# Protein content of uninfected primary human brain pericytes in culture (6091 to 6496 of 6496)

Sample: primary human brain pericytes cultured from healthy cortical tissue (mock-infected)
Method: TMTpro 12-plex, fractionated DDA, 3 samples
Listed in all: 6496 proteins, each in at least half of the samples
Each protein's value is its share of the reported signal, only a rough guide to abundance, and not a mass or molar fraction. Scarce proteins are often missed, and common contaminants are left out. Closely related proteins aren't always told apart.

rank	gene	name	amount (ppm)	found in
6091	SESN3	Sestrin-3	2.4	3/3
6092	NLK	Serine/threonine-protein kinase NLK	2.4	3/3
6093	TUT1	Speckle targeted PIP5K1A-regulated poly(A) polymerase	2.4	3/3
6094	UBXN2B	UBX domain-containing protein 2B	2.4	3/3
6095	GSE1	Genetic suppressor element 1	2.4	3/3
6096	SNX16	Sorting nexin-16	2.4	3/3
6097	PRKAB2	5'-AMP-activated protein kinase subunit beta-2	2.4	3/3
6098	CHD1L	Chromodomain-helicase-DNA-binding protein 1-like	2.4	3/3
6099	URGCP	Up-regulator of cell proliferation	2.4	3/3
6100	MID2	Probable E3 ubiquitin-protein ligase MID2	2.4	3/3
6101	RNASEL	2-5A-dependent ribonuclease	2.4	3/3
6102	EEF1AKMT4	EEF1A lysine methyltransferase 4	2.4	3/3
6103	MYL2	Myosin regulatory light chain 2, ventricular/cardiac muscle isoform	2.4	3/3
6104	EEF1AKMT2	EEF1A lysine methyltransferase 2	2.4	3/3
6105	WDR35	WD repeat-containing protein 35	2.4	3/3
6106	SREBF1	Sterol regulatory element-binding protein 1	2.4	3/3
6107	POLA1	DNA polymerase alpha catalytic subunit	2.4	3/3
6108	THEMIS2	Protein THEMIS2	2.4	3/3
6109	SKA3	Spindle and kinetochore-associated protein 3	2.3	3/3
6110	KLF13	Krueppel-like factor 13	2.3	3/3
6111	SLC25A15	Mitochondrial ornithine transporter 1	2.3	3/3
6112	TRAF7	E3 ubiquitin-protein ligase TRAF7	2.3	3/3
6113	SPTY2D1	Protein SPT2 homolog	2.3	3/3
6114	SERPINB2	Plasminogen activator inhibitor 2	2.3	3/3
6115	CEP63	Centrosomal protein of 63 kDa	2.3	3/3
6116	MEF2D	Myocyte-specific enhancer factor 2D	2.3	3/3
6117	B3GNT9	UDP-GlcNAc:betaGal beta-1,3-N-acetylglucosaminyltransferase 9	2.3	3/3
6118	FAM98C	Protein FAM98C	2.3	3/3
6119	MAP9	Microtubule-associated protein 9	2.3	3/3
6120	ANKRD35	Ankyrin repeat domain-containing protein 35	2.3	3/3
6121	ORMDL3	ORM1-like protein 3	2.3	3/3
6122	BDH1	D-beta-hydroxybutyrate dehydrogenase, mitochondrial	2.3	3/3
6123	SEC14L3	SEC14-like protein 3	2.2	3/3
6124	D2HGDH	D-2-hydroxyglutarate dehydrogenase, mitochondrial	2.2	3/3
6125	RIOK2	Serine/threonine-protein kinase RIO2	2.2	3/3
6126	BAK1	Bcl-2 homologous antagonist/killer	2.2	3/3
6127	ST3GAL5	Lactosylceramide alpha-2,3-sialyltransferase	2.2	3/3
6128	PER1	Period circadian protein homolog 1	2.2	3/3
6129	DNAH5	Dynein axonemal heavy chain 5	2.2	3/3
6130	ARHGEF18	Rho guanine nucleotide exchange factor 18	2.2	3/3
6131	KMT2A	Histone-lysine N-methyltransferase 2A	2.2	3/3
6132	SLC22A3	Solute carrier family 22 member 3	2.2	3/3
6133	ACTA1	Actin, alpha skeletal muscle	2.2	3/3
6134	KDM5C	Lysine-specific demethylase 5C	2.2	3/3
6135	DPH6	Diphthine--ammonia ligase	2.2	3/3
6136	SLC1A3	Excitatory amino acid transporter 1	2.2	3/3
6137	PTPRR	Receptor-type tyrosine-protein phosphatase R	2.2	3/3
6138	MORC4	MORC family CW-type zinc finger protein 4	2.2	3/3
6139	TOB2	Protein Tob2	2.2	3/3
6140	CABIN1	Calcineurin-binding protein cabin-1	2.2	3/3
6141	ZYG11B	Protein zyg-11 homolog B	2.2	3/3
6142	EDEM2	ER degradation-enhancing alpha-mannosidase-like protein 2	2.1	3/3
6143	C2CD2L	Phospholipid transfer protein C2CD2L	2.1	3/3
6144	COMMD1	COMM domain-containing protein 1	2.1	3/3
6145	IRF7	Interferon regulatory factor 7	2.1	3/3
6146	HECTD4	Probable E3 ubiquitin-protein ligase HECTD4	2.1	3/3
6147	ZNF629	Zinc finger protein 629	2.1	3/3
6148	SLC25A17	Peroxisomal membrane protein PMP34	2.1	3/3
6149	SEPHS2	Selenide, water dikinase 2	2.1	3/3
6150	MXRA7	Matrix-remodeling-associated protein 7	2.1	3/3
6151	THBD	Thrombomodulin	2.1	3/3
6152	ANKRD11	Ankyrin repeat domain-containing protein 11	2.1	3/3
6153	ZNF48	Zinc finger protein 48	2	3/3
6154	CRTC1	CREB-regulated transcription coactivator 1	2	3/3
6155	GRK6	G protein-coupled receptor kinase 6	2	3/3
6156	PLXNA3	Plexin-A3	2	3/3
6157	TMEM175	Endosomal/lysosomal proton channel TMEM175	2	3/3
6158	RGPD1	RANBP2-like and GRIP domain-containing protein 1	2	3/3
6159	DIXDC1	Dixin	2	3/3
6160	GRAMD1A	Protein Aster-A	2	3/3
6161	SHCBP1	SHC SH2 domain-binding protein 1	2	3/3
6162	GTPBP3	5-taurinomethyluridine-[tRNA] synthase subunit GTPB3, mitochondrial	2	3/3
6163	DDX19B	ATP-dependent RNA helicase DDX19B	2	3/3
6164	PLA2R1	Secretory phospholipase A2 receptor	2	3/3
6165	ZFAND3	AN1-type zinc finger protein 3	2	3/3
6166	MAN2A2	Alpha-mannosidase 2x	2	3/3
6167	NPRL3	GATOR1 complex protein NPRL3	2	3/3
6168	LMBRD2	G-protein coupled receptor-associated protein LMBRD2	2	3/3
6169	DLG3	Disks large homolog 3	2	3/3
6170	FBXO3	F-box only protein 3	2	3/3
6171	TTI2	TELO2-interacting protein 2	2	3/3
6172	ZNF768	Zinc finger protein 768	2	3/3
6173	POMK	Protein O-mannose kinase	1.9	3/3
6174	ANGPTL4	Angiopoietin-related protein 4	1.9	3/3
6175	CDON	Cell adhesion molecule-related/down-regulated by oncogenes	1.9	3/3
6176	NCOA4	Nuclear receptor coactivator 4	1.9	3/3
6177	RIMOC1	RAB7A-interacting MON1-CCZ1 complex subunit 1	1.9	3/3
6178	MED19	Mediator of RNA polymerase II transcription subunit 19	1.9	3/3
6179	SAMD4A	Protein Smaug homolog 1	1.9	3/3
6180	TLK1	Serine/threonine-protein kinase tousled-like 1	1.9	3/3
6181	DNM3	Dynamin-3	1.9	3/3
6182	C5orf22	UPF0489 protein C5orf22	1.9	3/3
6183	GALC	Galactocerebrosidase	1.9	3/3
6184	CETN3	Centrin-3	1.9	3/3
6185	RELB	Transcription factor RelB	1.9	3/3
6186	NLRX1	NLR family member X1	1.9	3/3
6187	RAB11FIP2	Rab11 family-interacting protein 2	1.9	3/3
6188	MBD4	Methyl-CpG-binding domain protein 4	1.9	3/3
6189	PYGO2	Pygopus homolog 2	1.9	3/3
6190	PPP1CC	Serine/threonine-protein phosphatase PP1-gamma catalytic subunit	1.9	3/3
6191	RERE	Arginine-glutamic acid dipeptide repeats protein	1.9	3/3
6192	MARK3	MAP/microtubule affinity-regulating kinase 3	1.9	3/3
6193	MICAL1	[F-actin]-monooxygenase MICAL1	1.9	3/3
6194	NMRK1	Nicotinamide riboside kinase 1	1.9	3/3
6195	BCHE	Cholinesterase	1.9	3/3
6196	DHODH	Dihydroorotate dehydrogenase (quinone), mitochondrial	1.9	3/3
6197	PPP2R2D	Serine/threonine-protein phosphatase 2A 55 kDa regulatory subunit B delta isoform	1.9	3/3
6198	MYH4	Myosin-4	1.8	3/3
6199	RAB30	Ras-related protein Rab-30	1.8	3/3
6200	TENT5A	Terminal nucleotidyltransferase 5A	1.8	3/3
6201	HAUS4	HAUS augmin-like complex subunit 4	1.8	3/3
6202	NHEJ1	Non-homologous end-joining factor 1	1.8	3/3
6203	CHD3	Chromodomain-helicase-DNA-binding protein 3	1.8	3/3
6204	PTCD1	Pentatricopeptide repeat-containing protein 1, mitochondrial	1.8	3/3
6205	CCDC57	Coiled-coil domain-containing protein 57	1.8	3/3
6206	ELMO1	Engulfment and cell motility protein 1	1.8	3/3
6207	TMEM51	Transmembrane protein 51	1.8	3/3
6208	CASKIN2	Caskin-2	1.8	3/3
6209	LIFR	Leukemia inhibitory factor receptor	1.8	3/3
6210	HMGXB4	HMG domain-containing protein 4	1.8	3/3
6211	ERICH1	Glutamate-rich protein 1	1.8	3/3
6212	PIK3CB	Phosphatidylinositol 4,5-bisphosphate 3-kinase catalytic subunit beta isoform	1.8	3/3
6213	MTG2	Mitochondrial ribosome-associated GTPase 2	1.8	3/3
6214	GPN3	GPN-loop GTPase 3	1.8	3/3
6215	RETREG1	Reticulophagy regulator 1	1.8	3/3
6216	SZT2	KICSTOR complex protein SZT2	1.8	3/3
6217	HEXIM2	Protein HEXIM2	1.8	3/3
6218	CNOT4	CCR4-NOT transcription complex subunit 4	1.8	3/3
6219	ARID4B	AT-rich interactive domain-containing protein 4B	1.8	3/3
6220	CYP4F11	Cytochrome P450 4F11	1.7	3/3
6221	GTF3C6	General transcription factor 3C polypeptide 6	1.7	3/3
6222	CSGALNACT1	Chondroitin sulfate N-acetylgalactosaminyltransferase 1	1.7	3/3
6223	RIT1	GTP-binding protein Rit1	1.7	3/3
6224	AP1S3	AP-1 complex subunit sigma-3	1.7	3/3
6225	TRIM65	E3 ubiquitin-protein ligase TRIM65	1.7	3/3
6226	ZFP2	Zinc finger protein ZFP2	1.7	3/3
6227	FHIP2B	FHF complex subunit HOOK-interacting protein 2B	1.7	3/3
6228	GPCPD1	Glycerophosphocholine phosphodiesterase GPCPD1	1.7	3/3
6229	KCTD18	BTB/POZ domain-containing protein KCTD18	1.7	3/3
6230	ACTN3	Alpha-actinin-3	1.7	3/3
6231	TAF2	Transcription initiation factor TFIID subunit 2	1.7	3/3
6232	PYROXD2	Pyridine nucleotide-disulfide oxidoreductase domain-containing protein 2	1.7	3/3
6233	DDB2	DNA damage-binding protein 2	1.7	3/3
6234	LOX	Protein-lysine 6-oxidase	1.7	3/3
6235	ICE1	Little elongation complex subunit 1	1.7	3/3
6236	DMD	Dystrophin	1.7	3/3
6237	CRTC2	CREB-regulated transcription coactivator 2	1.7	3/3
6238	KNOP1	Lysine-rich nucleolar protein 1	1.7	3/3
6239	KYAT1	Kynurenine--oxoglutarate transaminase 1	1.7	3/3
6240	EP300	Histone acetyltransferase p300	1.7	3/3
6241	LAMA3	Laminin subunit alpha-3	1.6	3/3
6242	C1orf43	Protein C1orf43	1.6	3/3
6243	STON2	Stonin-2	1.6	3/3
6244	COMMD7	COMM domain-containing protein 7	1.6	3/3
6245	SPG11	Spatacsin	1.6	3/3
6246	TUBB8	Tubulin beta-8 chain	1.6	3/3
6247	BRMS1	Breast cancer metastasis-suppressor 1	1.6	3/3
6248	HMCES	Abasic site processing protein HMCES	1.6	3/3
6249	ZNF611	Zinc finger protein 611	1.6	3/3
6250	MYH6	Myosin-6	1.6	3/3
6251	C6orf89	Bombesin receptor-activated protein C6orf89	1.6	3/3
6252	IRS1	Insulin receptor substrate 1	1.6	3/3
6253	KLF16	Krueppel-like factor 16	1.6	3/3
6254	NEK6	Serine/threonine-protein kinase Nek6	1.6	3/3
6255	ZNHIT2	Zinc finger HIT domain-containing protein 2	1.6	3/3
6256	ZFP82	Zinc finger protein 82 homolog	1.6	3/3
6257	ADAT3	Probable inactive tRNA-specific adenosine deaminase-like protein 3	1.6	3/3
6258	TNFRSF6B	Tumor necrosis factor receptor superfamily member 6B	1.6	3/3
6259	CDK11A	Cyclin-dependent kinase 11A	1.5	3/3
6260	DHPS	Deoxyhypusine synthase	1.5	3/3
6261	HPS3	BLOC-2 complex member HPS3	1.5	3/3
6262	FANCI	Fanconi anemia group I protein	1.5	3/3
6263	CHTF18	Chromosome transmission fidelity protein 18 homolog	1.5	3/3
6264	UBAC1	Ubiquitin-associated domain-containing protein 1	1.5	3/3
6265	POTEJ	POTE ankyrin domain family member J	1.5	3/3
6266	IL17RC	Interleukin-17 receptor C	1.5	3/3
6267	SPAG5	Sperm-associated antigen 5	1.5	3/3
6268	LACTBL1	Putative beta-lactamase-like 1	1.5	3/3
6269	HEATR6	HEAT repeat-containing protein 6	1.5	3/3
6270	AK5	Adenylate kinase isoenzyme 5	1.5	3/3
6271	MYPN	Myopalladin	1.5	3/3
6272	LRP8	Low-density lipoprotein receptor-related protein 8	1.5	3/3
6273	ZNF691	Zinc finger protein 691	1.5	3/3
6274	PSMG4	Proteasome assembly chaperone 4	1.5	3/3
6275	RAI1	Retinoic acid-induced protein 1	1.5	3/3
6276	DENND4B	DENN domain-containing protein 4B	1.5	3/3
6277	H3C1	Histone H3.1	1.5	2/3
6278	HLA-G	HLA class I histocompatibility antigen, alpha chain G	1.5	3/3
6279	POLL	DNA polymerase lambda	1.5	3/3
6280	SOX6	Transcription factor SOX-6	1.5	3/3
6281	MTMR14	Phosphatidylinositol-3,5-bisphosphate 3-phosphatase MTMR14	1.4	3/3
6282	PPP2R5B	Serine/threonine-protein phosphatase 2A 56 kDa regulatory subunit beta isoform	1.4	3/3
6283	ATP11B	Phospholipid-transporting ATPase IF	1.4	3/3
6284	SP9	Transcription factor Sp9	1.4	3/3
6285	NOCT	Nocturnin	1.4	3/3
6286	SELENOI	Ethanolaminephosphotransferase 1	1.4	3/3
6287	SH3BP5L	SH3 domain-binding protein 5-like	1.4	3/3
6288	WDR19	WD repeat-containing protein 19	1.4	3/3
6289	TBC1D7	TBC1 domain family member 7	1.4	3/3
6290	PKLR	Pyruvate kinase PKLR	1.4	3/3
6291	MAP3K4	Mitogen-activated protein kinase kinase kinase 4	1.4	3/3
6292	ACAA2	3-ketoacyl-CoA thiolase, mitochondrial	1.4	3/3
6293	LIG4	DNA ligase 4	1.4	3/3
6294	PGPEP1	Pyroglutamyl-peptidase 1	1.4	3/3
6295	DCP1B	mRNA-decapping enzyme 1B	1.4	3/3
6296	TTC7B	Tetratricopeptide repeat protein 7B	1.4	3/3
6297	ALDH1L2	Mitochondrial 10-formyltetrahydrofolate dehydrogenase	1.4	3/3
6298	PUS7L	Pseudouridylate synthase PUS7L	1.4	3/3
6299	RGS17	Regulator of G-protein signaling 17	1.4	3/3
6300	TGFBR3	Transforming growth factor beta receptor type 3	1.4	3/3
6301	PGAM4	Probable phosphoglycerate mutase 4	1.4	3/3
6302	KMT2D	Histone-lysine N-methyltransferase 2D	1.4	3/3
6303	SNAI1	Zinc finger protein SNAI1	1.4	3/3
6304	CCP110	Centriolar coiled-coil protein of 110 kDa	1.3	3/3
6305	PLTP	Phospholipid transfer protein	1.3	3/3
6306	BICD1	Protein bicaudal D homolog 1	1.3	3/3
6307	PCDHGA7	Protocadherin gamma-A7	1.3	3/3
6308	TUBB4A	Tubulin beta-4A chain	1.3	3/3
6309	ITGB8	Integrin beta-8	1.3	3/3
6310	ANAPC16	Anaphase-promoting complex subunit 16	1.3	3/3
6311	SSH1	Protein phosphatase Slingshot homolog 1	1.3	3/3
6312	LENG8	Leukocyte receptor cluster member 8	1.3	3/3
6313	CUEDC1	CUE domain-containing protein 1	1.3	3/3
6314	ZNF22	Zinc finger protein 22	1.3	3/3
6315	UBXN2A	UBX domain-containing protein 2A	1.3	3/3
6316	ATF2	Cyclic AMP-dependent transcription factor ATF-2	1.3	3/3
6317	GALM	Galactose mutarotase	1.3	3/3
6318	RGL2	Ral guanine nucleotide dissociation stimulator-like 2	1.3	3/3
6319	NOTCH1	Neurogenic locus notch homolog protein 1	1.3	3/3
6320	GASK1B	Golgi-associated kinase 1B	1.3	3/3
6321	MAFF	Transcription factor MafF	1.3	3/3
6322	MALT1	Mucosa-associated lymphoid tissue lymphoma translocation protein 1	1.3	3/3
6323	CLIC5	Chloride intracellular channel protein 5	1.3	3/3
6324	YEATS2	YEATS domain-containing protein 2	1.3	3/3
6325	WRAP53	Telomerase Cajal body protein 1	1.3	3/3
6326	APBA3	Amyloid-beta A4 precursor protein-binding family A member 3	1.2	3/3
6327	LRRC58	Leucine-rich repeat-containing protein 58	1.2	3/3
6328	CCNA2	Cyclin-A2	1.2	3/3
6329	TAF5	Transcription initiation factor TFIID subunit 5	1.2	3/3
6330	KIF5C	Kinesin heavy chain isoform 5C	1.2	3/3
6331	DENND6A	Protein DENND6A	1.2	3/3
6332	SNRNP48	U11/U12 small nuclear ribonucleoprotein 48 kDa protein	1.2	3/3
6333	ATP1A4	Sodium/potassium-transporting ATPase subunit alpha-4	1.2	3/3
6334	KIFC1	Kinesin-like protein KIFC1	1.2	3/3
6335	SNX24	Sorting nexin-24	1.2	3/3
6336	MYH3	Myosin-3	1.2	3/3
6337	SSBP2	Single-stranded DNA-binding protein 2	1.2	3/3
6338	UXS1	UDP-glucuronic acid decarboxylase 1	1.2	3/3
6339	RPS6KC1	Ribosomal protein S6 kinase delta-1	1.2	3/3
6340	TAGLN3	Transgelin-3	1.2	3/3
6341	OAF	Out at first protein homolog	1.2	3/3
6342	WASH6P	WAS protein family homolog 6	1.2	3/3
6343	PTBP2	Polypyrimidine tract-binding protein 2	1.2	3/3
6344	WASF1	Actin-binding protein WASF1	1.2	3/3
6345	IGF2BP1	Insulin-like growth factor 2 mRNA-binding protein 1	1.2	3/3
6346	ZSCAN31	Zinc finger and SCAN domain-containing protein 31	1.2	3/3
6347	MPLKIP	M-phase-specific PLK1-interacting protein	1.2	3/3
6348	JUND	Transcription factor JunD	1.1	3/3
6349	CAMK2B	Calcium/calmodulin-dependent protein kinase type II subunit beta	1.1	3/3
6350	ZNF233	Zinc finger protein 233	1.1	3/3
6351	GBP7	Guanylate-binding protein 7	1.1	3/3
6352	BLTP2	Bridge-like lipid transfer protein family member 2	1.1	3/3
6353	PPP1R12B	Protein phosphatase 1 regulatory subunit 12B	1.1	3/3
6354	HCFC2	Host cell factor 2	1.1	3/3
6355	R3HCC1L	Coiled-coil domain-containing protein R3HCC1L	1.1	3/3
6356	DDX4	Probable ATP-dependent RNA helicase DDX4	1.1	3/3
6357	NCALD	Neurocalcin-delta	1.1	3/3
6358	ICE2	Little elongation complex subunit 2	1.1	3/3
6359	NR2F6	Nuclear receptor subfamily 2 group F member 6	1.1	3/3
6360	EIF1B	Eukaryotic translation initiation factor 1b	1.1	3/3
6361	PIAS2	E3 SUMO-protein ligase PIAS2	1.1	3/3
6362	ATF7	Cyclic AMP-dependent transcription factor ATF-7	1.1	3/3
6363	POLRMT	DNA-directed RNA polymerase, mitochondrial	1.1	3/3
6364	NES	Nestin	1.1	3/3
6365	DMXL2	DmX-like protein 2	1	3/3
6366	PIAS1	E3 SUMO-protein ligase PIAS1	1	3/3
6367	NAB1	NGFI-A-binding protein 1	1	3/3
6368	GEMIN2	Gem-associated protein 2	1	3/3
6369	GTF2H1	General transcription factor IIH subunit 1	1	3/3
6370	ZNF470	Zinc finger protein 470	1	3/3
6371	ADGRE2	Adhesion G protein-coupled receptor E2	1	3/3
6372	PCDHGA10	Protocadherin gamma-A10	0.99	3/3
6373	AOX1	Aldehyde oxidase	0.99	3/3
6374	NAA40	N-alpha-acetyltransferase 40	0.99	3/3
6375	PCDHGB1	Protocadherin gamma-B1	0.98	3/3
6376	CAAP1	Caspase activity and apoptosis inhibitor 1	0.98	3/3
6377	TRIM2	Tripartite motif-containing protein 2	0.97	3/3
6378	U2AF1L4	Splicing factor U2AF 26 kDa subunit	0.97	3/3
6379	NXT2	NTF2-related export protein 2	0.97	3/3
6380	CLIC2	Chloride intracellular channel protein 2	0.96	3/3
6381	TOX2	TOX high mobility group box family member 2	0.95	3/3
6382	CASP2	Caspase-2	0.95	3/3
6383	CLGN	Calmegin	0.94	3/3
6384	ZFYVE26	Zinc finger FYVE domain-containing protein 26	0.93	3/3
6385	ZNF281	Zinc finger protein 281	0.92	3/3
6386	JMJD4	2-oxoglutarate and iron-dependent oxygenase JMJD4	0.92	3/3
6387	SPAG1	Sperm-associated antigen 1	0.92	3/3
6388	FBXO28	F-box only protein 28	0.92	3/3
6389	ZNF444	Zinc finger protein 444	0.91	3/3
6390	ARHGEF6	Rho guanine nucleotide exchange factor 6	0.9	3/3
6391	POLE4	DNA polymerase epsilon subunit 4	0.9	3/3
6392	MICAL3	[F-actin]-monooxygenase MICAL3	0.9	3/3
6393	ATP2A1	Sarcoplasmic/endoplasmic reticulum calcium ATPase 1	0.9	3/3
6394	UBE2L5	Ubiquitin-conjugating enzyme E2 L5	0.89	3/3
6395	ADIPOR1	Adiponectin receptor protein 1	0.89	3/3
6396	AHCYL2	Adenosylhomocysteinase 3	0.87	3/3
6397	TEAD3	Transcriptional enhancer factor TEF-5	0.87	3/3
6398	TRAF3IP2	E3 ubiquitin ligase TRAF3IP2	0.87	3/3
6399	SLC9B2	Sodium/hydrogen exchanger 9B2	0.86	3/3
6400	EXOC6	Exocyst complex component 6	0.85	3/3
6401	SEMA4C	Semaphorin-4C	0.84	3/3
6402	IKBKE	Inhibitor of nuclear factor kappa-B kinase subunit epsilon	0.82	3/3
6403	PAPOLG	Poly(A) polymerase gamma	0.81	3/3
6404	GBP3	Guanylate-binding protein 3	0.81	3/3
6405	AOC2	Amine oxidase [copper-containing] 2	0.81	3/3
6406	GLI3	Transcriptional activator GLI3	0.8	3/3
6407	ZNF143	Zinc finger protein 143	0.8	3/3
6408	HSPA6	Heat shock 70 kDa protein 6	0.8	3/3
6409	SLC22A15	Solute carrier family 22 member 15	0.79	3/3
6410	PLAUR	Urokinase plasminogen activator surface receptor	0.79	3/3
6411	IFT57	Intraflagellar transport protein 57 homolog	0.78	3/3
6412	CREB3L3	Cyclic AMP-responsive element-binding protein 3-like protein 3	0.78	3/3
6413	RPLP0P6	Putative ribosomal protein uL10-like	0.78	3/3
6414	GPAT3	Glycerol-3-phosphate acyltransferase 3	0.77	3/3
6415	CEP135	Centrosomal protein of 135 kDa	0.77	3/3
6416	IFT122	Intraflagellar transport protein 122 homolog	0.77	3/3
6417	ING1	Inhibitor of growth protein 1	0.75	3/3
6418	ABCA8	ABC-type organic anion transporter ABCA8	0.75	3/3
6419	SNAP91	Clathrin coat assembly protein AP180	0.73	3/3
6420	JMJD1C	Probable JmjC domain-containing histone demethylation protein 2C	0.72	3/3
6421	FAM193A	Protein FAM193A	0.72	3/3
6422	TCEA2	Transcription elongation factor A protein 2	0.71	3/3
6423	INPP5F	Phosphatidylinositide phosphatase SAC2	0.7	3/3
6424	RBM47	RNA-binding protein 47	0.69	3/3
6425	BRD1	Bromodomain-containing protein 1	0.68	3/3
6426	USP33	Ubiquitin carboxyl-terminal hydrolase 33	0.66	3/3
6427	PAN2	PAN2-PAN3 deadenylation complex catalytic subunit PAN2	0.65	3/3
6428	FAT4	Protocadherin Fat 4	0.65	3/3
6429	TMEM39A	Transmembrane protein 39A	0.64	3/3
6430	DMPK	Myotonin-protein kinase	0.64	3/3
6431	PCDHGB2	Protocadherin gamma-B2	0.63	3/3
6432	PRSS23	Serine protease 23	0.63	3/3
6433	DPH2	2-(3-amino-3-carboxypropyl)histidine synthase subunit 2	0.62	3/3
6434	PCDHGB7	Protocadherin gamma-B7	0.62	3/3
6435	CEP97	Centrosomal protein of 97 kDa	0.61	3/3
6436	GBP6	Guanylate-binding protein 6	0.61	3/3
6437	LARP1B	La-related protein 1B	0.6	3/3
6438	COBLL1	Cordon-bleu protein-like 1	0.6	3/3
6439	ZNF621	Zinc finger protein 621	0.59	3/3
6440	LARP6	La-related protein 6	0.59	3/3
6441	ZNF131	Zinc finger protein 131	0.59	3/3
6442	MED13	Mediator of RNA polymerase II transcription subunit 13	0.58	3/3
6443	OSBPL10	Oxysterol-binding protein-related protein 10	0.58	3/3
6444	NOMO2	BOS complex subunit NOMO2	0.55	3/3
6445	RMI1	RecQ-mediated genome instability protein 1	0.55	3/3
6446	SERPINF1	Pigment epithelium-derived factor	0.55	3/3
6447	DDX60L	Probable ATP-dependent RNA helicase DDX60-like	0.54	3/3
6448	DDR2	Discoidin domain-containing receptor 2	0.52	3/3
6449	STIM2	Stromal interaction molecule 2	0.51	3/3
6450	MAPK8IP3	C-Jun-amino-terminal kinase-interacting protein 3	0.5	3/3
6451	POTEF	POTE ankyrin domain family member F	0.5	3/3
6452	POLD4	DNA polymerase delta subunit 4	0.49	3/3
6453	VAMP5	Vesicle-associated membrane protein 5	0.49	3/3
6454	H3C15	Histone H3.2	0.49	3/3
6455	C2CD3	C2 domain-containing protein 3	0.49	3/3
6456	TBC1D9	TBC1 domain family member 9	0.49	3/3
6457	SEC61G	Protein transport protein Sec61 subunit gamma	0.48	3/3
6458	CEP85	Centrosomal protein of 85 kDa	0.47	3/3
6459	SETMAR	Histone-lysine N-methyltransferase SETMAR	0.47	3/3
6460	TPM2	Tropomyosin beta chain	0.47	3/3
6461	RUFY3	Protein RUFY3	0.46	3/3
6462	KLF12	Krueppel-like factor 12	0.45	3/3
6463	AP3M2	AP-3 complex subunit mu-2	0.44	3/3
6464	BAG4	BAG family molecular chaperone regulator 4	0.44	3/3
6465	MARK1	Serine/threonine-protein kinase MARK1	0.44	3/3
6466	KDELR3	ER lumen protein-retaining receptor 3	0.43	3/3
6467	CHD9	Chromodomain-helicase-DNA-binding protein 9	0.43	3/3
6468	NBEA	Neurobeachin	0.42	3/3
6469	MYH13	Myosin-13	0.41	3/3
6470	ACP6	Lysophosphatidic acid phosphatase type 6	0.4	3/3
6471	NCOA1	Nuclear receptor coactivator 1	0.4	3/3
6472	RNF41	E3 ubiquitin-protein ligase NRDP1	0.39	3/3
6473	EPHA5	Ephrin type-A receptor 5	0.38	3/3
6474	CDCA2	Cell division cycle-associated protein 2	0.38	3/3
6475	PHC3	Polyhomeotic-like protein 3	0.36	3/3
6476	RYR1	Ryanodine receptor 1	0.35	3/3
6477	NACC2	Nucleus accumbens-associated protein 2	0.35	3/3
6478	MAGI1	Membrane-associated guanylate kinase, WW and PDZ domain-containing protein 1	0.34	3/3
6479	UBE2E2	Ubiquitin-conjugating enzyme E2 E2	0.34	3/3
6480	PREX1	Phosphatidylinositol 3,4,5-trisphosphate-dependent Rac exchanger 1 protein	0.33	3/3
6481	DTNA	Dystrobrevin alpha	0.32	3/3
6482	LATS1	Serine/threonine-protein kinase LATS1	0.31	3/3
6483	STAG3	Cohesin subunit SA-3	0.29	3/3
6484	DAPK2	Death-associated protein kinase 2	0.24	3/3
6485	TNIP2	TNFAIP3-interacting protein 2	0.23	3/3
6486	CAB39L	Calcium-binding protein 39-like	0.22	3/3
6487	HERPUD1	Homocysteine-responsive endoplasmic reticulum-resident ubiquitin-like domain member 1 protein	0.21	3/3
6488	ATG4B	Cysteine protease ATG4B	0.19	3/3
6489	USP9Y	Ubiquitin carboxyl-terminal hydrolase 9Y	0.17	3/3
6490	N4BP2L2	NEDD4-binding protein 2-like 2	0.16	3/3
6491	PBX2	Pre-B-cell leukemia transcription factor 2	0.16	3/3
6492	PANK3	Pantothenate kinase 3	0.14	3/3
6493	DLC1	Rho GTPase-activating protein 7	0.14	3/3
6494	EEF1A2	Elongation factor 1-alpha 2	0.13	3/3
6495	TUBB8B	Tubulin beta 8B	0.1	3/3
6496	ADH1C	Alcohol dehydrogenase 1C	0.091	3/3